## Human intestine after ischemia-reperfusion compared with non-ischemic tissue

Intestinal ischemia-reperfusion injury occurs when blood supply to the gut is interrupted and then restored, a serious clinical condition. Here a segment of human intestine was made ischemic during surgery and then reperfused, and tissue was sampled at successive stages. This page compares the latest sampled stage with non-ischemic tissue from the same patients. Reperfusion damages the epithelium at the villus tips, which can shed into the lumen.

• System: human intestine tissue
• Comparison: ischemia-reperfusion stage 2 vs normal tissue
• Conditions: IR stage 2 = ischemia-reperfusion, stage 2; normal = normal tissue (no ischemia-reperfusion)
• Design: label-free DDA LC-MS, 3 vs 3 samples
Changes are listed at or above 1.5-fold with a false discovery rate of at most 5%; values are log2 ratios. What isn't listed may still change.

Of 1850 proteins compared, none was higher and 13 lower in “IR stage 2” than in “normal”.

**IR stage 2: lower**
Capping protein-inhibiting regulator of actin dynamics (CRACD) [Q6ZU35]: -3.0, 2/2 agree; Intestinal-type alkaline phosphatase (ALPI) [P09923]: -2.1, 3/3 agree; Espin (ESPN) [B1AK53]: -1.9, 3/3 agree; Meprin A subunit beta (MEP1B) [Q16820]: -1.8, 3/3 agree; Dipeptidase 1 (DPEP1) [P16444]: -1.6, 3/3 agree; Probable maltase-glucoamylase 2 (MGAM2) [Q2M2H8]: -1.6, 3/3 agree; Uncharacterized protein MISP3 (MISP3) [Q96FF7]: -1.6, 3/3 agree; Aminopeptidase N (ANPEP) [P15144]: -1.5, 3/3 agree; Solute carrier family 2, facilitated glucose transporter member 5 (SLC2A5) [P22732]: -1.5, 3/3 agree; Unconventional myosin-XVB (MYO15B) [Q96JP2]: -1.4, 3/3 agree; Na(+)/H(+) exchange regulatory cofactor NHE-RF1 (NHERF1) [O14745]: -1.4, 3/3 agree; Cadherin-related family member 5 (CDHR5) [Q9HBB8]: -1.4, 3/3 agree; Unconventional myosin-Ia (MYO1A) [Q9UBC5]: -1.3, 3/3 agree.

All 13 proteins that passed the test went down, and nearly all of them belong to the enterocyte brush border or microvillus. These include intestinal alkaline phosphatase, aminopeptidase N, meprin beta, dipeptidase 1, maltase-glucoamylase 2, the fructose transporter SLC2A5, and the microvillar structural proteins espin, myosin-Ia, myosin-XVB and CDHR5. The decrease probably reflects loss of damaged surface epithelium rather than lower production per cell.